Mus musculus Cst7 (Cystatin-F)

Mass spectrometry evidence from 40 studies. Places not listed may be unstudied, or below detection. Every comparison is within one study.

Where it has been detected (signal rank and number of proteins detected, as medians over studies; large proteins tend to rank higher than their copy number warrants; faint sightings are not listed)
- Hoxb8 progenitor cells: no. 640 of 4800 (1 study)
- mast cells: no. 850 of 6600 (1 study)
- hematopoietic progenitor cells: no. 880 of 6600 (1 study)
- cerebrospinal fluid: no. 800 of 1500 (2 studies, 730 to 870)
- leukemia stem cells: no. 2100 of 6100 (2 studies, 1800 to 2400)
- cortex: no. 2400 of 6700 (1 study)
- CD4+ T cells: no. 2300 of 6100 (3 studies, 1900 to 3500)
- bone marrow neutrophils: no. 1800 of 3400 (1 study)
- Th17 cells: no. 2500 of 6000 (1 study)
- cultured microglia: no. 2800 of 7000 (1 study)
- CD8+ T cells: no. 2800 of 6900 (6 studies, 1700 to 4600)
- γδT17 cells: no. 2600 of 6100 (1 study)
- blood basophils: no. 2100 of 3700 (1 study)
- blood progenitor cells: no. 3300 of 8300 (1 study)
- T cells: no. 3400 of 7400 (1 study)
- cytotoxic T cells: no. 3300 of 6700 (4 studies, 3100 to 4100)
- preMegE bone marrow progenitors: no. 2600 of 4200 (1 study)
- AML cells: no. 3100 of 5600 (1 study)
- Th2 cells: no. 3700 of 7100 (1 study)
- Ba/F3 cells: no. 3500 of 5700 (1 study)
- Hoxb8-derived macrophages: no. 3400 of 5100 (2 studies, 2700 to 4000)
- lymph node T cells: no. 4300 of 7000 (1 study)

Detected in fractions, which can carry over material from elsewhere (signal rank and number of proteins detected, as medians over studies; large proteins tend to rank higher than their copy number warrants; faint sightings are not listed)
- bone marrow, membranes: no. 1100 of 8900 (1 study)

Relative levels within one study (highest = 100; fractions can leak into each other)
- cultured microglia 100

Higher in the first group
- subcellular fractions of mouse Ba/F3 cells expressing FLT3-ITD in the juxtamembrane domain | midostaurin (100 nM, 24 h) vs untreated | 6.1× (n=3)
- immortalized adult-derived mouse microglial (IMG) cells | Kdm5b knockout pool vs wild type | 1.7× (n=3)
- immortalized adult-derived mouse microglial (IMG) cells | interleukin-4 (24 h) vs untreated, in wild type cells | 2.7× (n=3)
- macrophages differentiated in culture from mouse Hoxb8 progenitors with M-CSF | LPS (100 ng/ml, 24 h) vs untrained | 11× (n=4)
- macrophages differentiated in culture from mouse Hoxb8 progenitors with M-CSF | poly(I:C) (10 µg/ml, 24 h) vs untrained | 21× (n=4)
- cultured primary mouse mast cells | IL-4 vs untreated | 1.6× (n=4)
- cultured primary mouse mast cells | IgE and IL-33 vs untreated | 1.7× (n=4)
- cultured primary mouse mast cells | IL-4 and IL-33 vs untreated | 3.3× (n=4)
- cultured primary mouse mast cells | IgE, IL-4 and IL-33 vs untreated | 4.4× (n=4)

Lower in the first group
- FACS-sorted blood progenitor cells from mice | GATA-2 -77 enhancer mutant vs wild type | 2× (n=3)
- CD8+ T cells from wild-type mice | CD3/CD28 stimulation for 48 h vs not stimulated, Foxk1 knockout | 3.8× (n=4)
- cerebrospinal fluid of 21.5-month-old APPPS1 mice | BACE1 inhibitor vs control diet, in APPPS1 mice | 3.5× (n=8)
- Hoxb8-derived mouse macrophages | Borcs7 knockout vs vector control | 1.6× (n=8)
- neutrophils differentiated from mouse Hoxb8 cells for 4 days vs mouse Hoxb8 cell-derived progenitors, before differentiation | day 4 neutrophils vs day 0 progenitors, control cells | 6.5× (n=3)
- Lin-negative leukemia stem cells sorted from spleens of leukemic mice | Slc6a6 (TauT) knockout vs wild type | 1.5× (n=5)

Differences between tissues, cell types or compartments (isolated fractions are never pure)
- Mus musculus | preCFU-E vs preMegE, both wild type | 2.8× lower (n=3)
- Mus musculus T-cell blasts | exosomes vs parental cell lysate | 3× higher (n=3)
- Mus musculus T-cell blasts | TIS vs parental cell lysate | 4× higher (n=3)